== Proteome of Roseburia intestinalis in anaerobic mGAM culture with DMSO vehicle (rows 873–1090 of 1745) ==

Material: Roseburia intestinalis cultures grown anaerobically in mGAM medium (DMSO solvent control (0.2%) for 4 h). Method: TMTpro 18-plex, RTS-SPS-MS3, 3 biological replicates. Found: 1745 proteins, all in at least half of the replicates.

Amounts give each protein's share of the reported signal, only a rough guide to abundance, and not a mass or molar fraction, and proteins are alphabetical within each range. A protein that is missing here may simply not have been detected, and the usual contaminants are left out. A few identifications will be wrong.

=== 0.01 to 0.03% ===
  appB – Oligopeptide ABC transporter, permease protein AppB
  araN – Arabinose-binding protein
  argD – Acetylornithine aminotransferase
  aroA – 3-phosphoshikimate 1-carboxyvinyltransferase
  coaBC – Coenzyme A biosynthesis bifunctional protein CoaBC
  dnaB – DNA helicase
  fabHA – 3-oxoacyl-[acyl-carrier-protein] synthase 3
  flaG – FlaG protein
  flgL – Flagellar hook-associated protein 3
  ftsY – Signal recognition particle receptor FtsY
  gatB – Aspartyl/glutamyl-tRNA(Asn/Gln) amidotransferase subunit B
  hisZ – ATP phosphoribosyltransferase regulatory subunit
  kduI – 4-deoxy-L-threo-5-hexosulose-uronate ketol-isomerase
  lon – Lon protease
  luxS – S-ribosylhomocysteine lyase
  minE – Cell division topological specificity factor
  mraW – Ribosomal RNA small subunit methyltransferase H
  murC – UDP-N-acetylmuramate--L-alanine ligase
  nadK – NAD kinase
  nagE – PTS system, N-acetylglucosamine-specific IIBC component
  nnrD – Bifunctional NAD(P)H-hydrate repair enzyme
  nth – Endonuclease III
  panB – 3-methyl-2-oxobutanoate hydroxymethyltransferase
  pepT – Tripeptide aminopeptidase
  purN – Phosphoribosylglycinamide formyltransferase
  recD2 – ATP-dependent RecD-like DNA helicase
  recN – DNA repair protein RecN
  rimM – Ribosome maturation factor RimM
  rnc – Ribonuclease 3
  rnfE – Ion-translocating oxidoreductase complex subunit E
  rnz – Ribonuclease Z
  ROSINTL182_05012 – DNA-binding helix-turn-helix protein
  ROSINTL182_05013 – Abortive phage infection protein C-terminal domain-containing protein
  ROSINTL182_05042 – HD domain protein
  ROSINTL182_05051 – UPF0735 ACT domain-containing protein ROSINTL182_05051
  ROSINTL182_05053 – TFIIB-type zinc ribbon-containing protein
  ROSINTL182_05124 – Threonylcarbamoyl-AMP synthase
  ROSINTL182_05175 – Mov34/MPN/PAD-1 family protein
  ROSINTL182_05179 – UPF0033 domain-containing protein
  ROSINTL182_05226 – Phospho-2-dehydro-3-deoxyheptonate aldolase
  ROSINTL182_05259 – ATP synthase F0, A subunit
  ROSINTL182_05276 – Transcriptional regulator, LacI family
  ROSINTL182_05313 – 3-dehydroquinate synthase
  ROSINTL182_05327 – Diguanylate cyclase (GGDEF) domain protein
  ROSINTL182_05374 – Transcriptional regulator, IclR family, C-terminal domain protein
  ROSINTL182_05444 – RNA methyltransferase, TrmH family
  ROSINTL182_05457 – Transcriptional regulator, LacI family
  ROSINTL182_05481 – Alpha-galactosidase
  ROSINTL182_05488 – DUF1700 domain-containing protein
  ROSINTL182_05544 – Efflux ABC transporter, permease protein
  ROSINTL182_05546 – ABC transporter, ATP-binding protein
  ROSINTL182_05603 – Glycosyltransferase, group 2 family protein
  ROSINTL182_05619 – 5-methyltetrahydrofolate--homocysteine methyltransferase
  ROSINTL182_05633 – Alpha-galactosidase
  ROSINTL182_05668 – Metallo-beta-lactamase domain protein
  ROSINTL182_05671 – Fibronectin type III domain protein
  ROSINTL182_05683 – DUF4317 domain-containing protein
  ROSINTL182_05713 – ABC transporter, ATP-binding protein
  ROSINTL182_05714 – DUF4190 domain-containing protein
  ROSINTL182_05743 – Glycosyltransferase, group 2 family protein
  ROSINTL182_05758 – Glycosyltransferase, WecB/TagA/CpsF family
  ROSINTL182_05767 – Uncharacterized protein
  ROSINTL182_05776 – Glycosyltransferase, group 2 family protein
  ROSINTL182_05794 – Branched-chain amino acid ABC transporter, permease protein
  ROSINTL182_05840 – Penicillin binding protein A dimerisation domain-containing protein
  ROSINTL182_05853 – Putative phosphoribosylaminoimidazole carboxylase
  ROSINTL182_05872 – Penicillin-binding protein, transpeptidase domain protein
  ROSINTL182_05873 – Hydrolase, NUDIX family
  ROSINTL182_05887 – Transcriptional regulator, AraC family
  ROSINTL182_05912 – Bacterial group 2 Ig-like protein
  ROSINTL182_05923 – Putative regulatory protein ROSINTL182_05923
  ROSINTL182_05950 – Radical SAM-linked protein
  ROSINTL182_05984 – dTDP-4-dehydrorhamnose reductase
  ROSINTL182_06009 – SEC-C domain-containing protein
  ROSINTL182_06050 – ABC transporter, ATP-binding protein
  ROSINTL182_06076 – Beta-eliminating lyase
  ROSINTL182_06086 – Cytidylate kinase
  ROSINTL182_06093 – Dynamin_N domain-containing protein
  ROSINTL182_06098 – DUF87 domain-containing protein
  ROSINTL182_06109 – Uncharacterized protein
  ROSINTL182_06165 – Stage 0 sporulation protein A homolog
  ROSINTL182_06173 – HDIG domain protein
  ROSINTL182_06194 – Putative adenylylsulfate reductase, alpha subunit
  ROSINTL182_06210 – Cys-tRNA(Pro)/Cys-tRNA(Cys) deacylase
  ROSINTL182_06227 – ABC transporter, ATP-binding protein
  ROSINTL182_06229 – Energy-coupling factor transporter ATP-binding protein EcfA2
  ROSINTL182_06280 – YqeY-like protein
  ROSINTL182_06291 – Alpha-L-arabinofuranosidase domain protein
  ROSINTL182_06292 – Putative dihydroxyacetone kinase regulator
  ROSINTL182_06316 – Alcohol acetyltransferase
  ROSINTL182_06403 – Alpha-L-arabinofuranosidase domain protein
  ROSINTL182_06424 – Flavodoxin-like domain-containing protein
  ROSINTL182_06502 – Alpha-galactosidase
  ROSINTL182_06519 – Glycosyltransferase RgtA/B/C/D-like domain-containing protein
  ROSINTL182_06543 – NAD dependent epimerase/dehydratase family protein
  ROSINTL182_06557 – Exopolysaccharide biosynthesis polyprenyl glycosylphosphotransferase
  ROSINTL182_06558 – Bacterial pre-peptidase domain protein
  ROSINTL182_06559 – Uncharacterized protein
  ROSINTL182_06562 – Glycosyltransferase, group 2 family protein
  ROSINTL182_06563 – Glycosyltransferase, group 2 family protein
  ROSINTL182_06564 – Glyco_trans_2-like domain-containing protein
  ROSINTL182_06565 – NAD dependent epimerase/dehydratase family protein
  ROSINTL182_06568 – Glycosyltransferase, group 1 family protein
  ROSINTL182_06575 – ABC transporter, ATP-binding protein
  ROSINTL182_06590 – ABC transporter substrate binding protein
  ROSINTL182_06603 – Putative excinuclease ABC, A subunit
  ROSINTL182_06649 – Phosphoglycerate mutase family protein
  ROSINTL182_06655 – TIGR02680 family protein
  ROSINTL182_06665 – MmcQ/YjbR family DNA-binding protein
  ROSINTL182_06676 – ABC transporter, permease protein
  ROSINTL182_06764 – Stage 0 sporulation protein A homolog
  ROSINTL182_06786 – Putative ATP-dependent DNA helicase RecQ
  ROSINTL182_06790 – HAD hydrolase, family IA, variant 3
  ROSINTL182_06817 – Nitroreductase family protein
  ROSINTL182_06831 – DNA helicase
  ROSINTL182_06865 – Fibronectin type III domain protein
  ROSINTL182_06870 – Glutamine synthetase, beta-grasp domain protein
  ROSINTL182_06890 – Dihydroxy-acid/6-phosphogluconate dehydratase C-terminal domain-containing protein
  ROSINTL182_06925 – Orn/Lys/Arg decarboxylase, major domain protein
  ROSINTL182_06958 – Diguanylate cyclase (GGDEF) domain protein
  ROSINTL182_06975 – Pyridine nucleotide-disulfide oxidoreductase
  ROSINTL182_07123 – Glyco_trans_2-like domain-containing protein
  ROSINTL182_07163 – ABC transporter, ATP-binding protein
  ROSINTL182_07231 – WxcM-like protein
  ROSINTL182_07235 – DUF3880 domain-containing protein
  ROSINTL182_07253 – DUF3880 domain-containing protein
  ROSINTL182_07311 – ABC transporter, ATP-binding protein
  ROSINTL182_07315 – ABC transporter, substrate-binding protein, family 5
  ROSINTL182_07323 – Arylsulfatase
  ROSINTL182_07327 – Glycosyl hydrolase family 3 N-terminal domain protein
  ROSINTL182_07357 – Acetyltransferase, GNAT family
  ROSINTL182_07364 – RNA polymerase sigma factor
  ROSINTL182_07367 – CheC-like family protein
  ROSINTL182_07374 – Flagellar biosynthesis protein FlhA
  ROSINTL182_07385 – OmpA family protein
  ROSINTL182_07396 – Uncharacterized protein
  ROSINTL182_07411 – Catalase
  ROSINTL182_07551 – ABC transporter, ATP-binding protein
  ROSINTL182_07574 – Diguanylate cyclase (GGDEF) domain protein
  ROSINTL182_07635 – ABC transporter, ATP-binding protein
  ROSINTL182_07654 – Nitrogen regulation protein B
  ROSINTL182_07655 – Stage 0 sporulation protein A homolog
  ROSINTL182_07727 – Haloacid dehalogenase-like hydrolase
  ROSINTL182_07730 – Uncharacterized protein
  ROSINTL182_07809 – Methyltrans_SAM domain-containing protein
  ROSINTL182_07843 – DUF1292 domain-containing protein
  ROSINTL182_07845 – UPF0297 protein ROSINTL182_07845
  ROSINTL182_07882 – Phosphocarrier, HPr family
  ROSINTL182_07958 – FIST domain-containing protein
  ROSINTL182_07989 – Sodium pump decarboxylase, gamma subunit
  ROSINTL182_07995 – Phospholipase D domain protein
  ROSINTL182_07999 – PII family protein
  ROSINTL182_08006 – DHHA1 domain protein
  ROSINTL182_08035 – Histidinol-phosphatase
  ROSINTL182_08038 – Bacteriocin transport accessory protein
  ROSINTL182_08053 – Type I restriction modification DNA specificity domain protein
  ROSINTL182_08055 – Helicase C-terminal domain protein
  ROSINTL182_08081 – M18 family aminopeptidase
  ROSINTL182_08086 – RelA/SpoT domain protein
  ROSINTL182_08100 – Uncharacterized protein
  ROSINTL182_08158 – ABC transporter, ATP-binding protein
  ROSINTL182_08178 – Aminotransferase
  ROSINTL182_08235 – KH domain protein
  ROSINTL182_08246 – Aluminum resistance protein
  ROSINTL182_08280 – DUF1911 domain-containing protein
  ROSINTL182_08317 – Diguanylate cyclase (GGDEF) domain protein
  ROSINTL182_08330 – ABC transporter, solute-binding protein
  ROSINTL182_08339 – Amidohydrolase
  ROSINTL182_08378 – Histidine kinase
  ROSINTL182_08421 – Uncharacterized protein
  ROSINTL182_08488 – Arylsulfatase
  ROSINTL182_08492 – PIN7 domain-containing protein
  ROSINTL182_08550 – Uncharacterized protein
  ROSINTL182_08689 – ABC transporter, solute-binding protein
  ROSINTL182_08733 – Histidine kinase
  ROSINTL182_08743 – Stress responsive A/B barrel domain protein
  ROSINTL182_08775 – ABC transporter, ATP-binding protein
  ROSINTL182_08802 – Uncharacterized protein
  ROSINTL182_08808 – Transcriptional regulator, Rrf2 family
  ROSINTL182_08820 – ATPase/histidine kinase/DNA gyrase B/HSP90 domain protein
  ROSINTL182_08842 – DUF5050 domain-containing protein
  ROSINTL182_08867 – Uncharacterized protein
  ROSINTL182_08916 – HDIG domain protein
  ROSINTL182_08918 – PDZ domain-containing protein
  ROSINTL182_08980 – Pyridine nucleotide-disulfide oxidoreductase
  ROSINTL182_08988 – DNA topoisomerase (ATP-hydrolyzing)
  ROSINTL182_09081 – Putative primosomal protein N
  ROSINTL182_09088 – Uncharacterized protein
  ROSINTL182_09103 – UPF0020 domain-containing protein
  ROSINTL182_09120 – Uncharacterized protein
  ROSINTL182_09126 – Uncharacterized protein
  ROSINTL182_09174 – Stage 0 sporulation protein A homolog
  ROSINTL182_09246 – HTH_16 domain-containing protein
  ROSINTL182_09279 – Accessory gene regulator protein B
  ROSINTL182_09288 – FtsK/SpoIIIE family protein
  ROSINTL182_09329 – DUF1016 domain-containing protein
  ROSINTL182_09372 – Stage 0 sporulation protein A homolog
  ROSINTL182_09399 – Uncharacterized protein
  ROSINTL182_09401 – Stage 0 sporulation protein A homolog
  ROSINTL182_09420 – NOL1/NOP2/sun family protein
  ROSINTL182_09541 – Peptidase C-terminal archaeal/bacterial domain-containing protein
  ROSINTL182_09565 – Beta-lactamase
  ROSINTL182_09602 – Antioxidant, AhpC/TSA family
  ROSINTL182_09609 – Stage 0 sporulation protein A homolog
  ROSINTL182_09704 – GAD-like protein
  ROSINTL182_09725 – DUF7919 domain-containing protein
  rplT – 50S ribosomal protein L20
  rrmJ – Ribosomal RNA large subunit methyltransferase J
  rsmG – Ribosomal RNA small subunit methyltransferase G
  ruvA – Holliday junction ATP-dependent DNA helicase RuvA
  scrR – Sucrose operon repressor
  sun – 16S rRNA m5C967 methyltransferase
  tgt – Queuine tRNA-ribosyltransferase
  thyX – Thymidylate synthase ThyX
  upp – Uracil phosphoribosyltransferase
  xylB – Xylulose kinase
  yeaZ – Universal bacterial protein YeaZ
  yqeV – tRNA methylthiotransferase YqeV